Title: Small subunit ribosomal protein S10e (MGAL_10B009147), Mytilus galloprovincialis

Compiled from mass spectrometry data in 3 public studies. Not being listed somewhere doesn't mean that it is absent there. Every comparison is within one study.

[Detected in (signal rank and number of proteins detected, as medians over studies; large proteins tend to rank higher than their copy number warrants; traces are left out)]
- gill | #260 of 3600 (1 study)
- oocytes | #280 of 2700 (1 study)
- hemocytes | #420 of 1100 (1 study)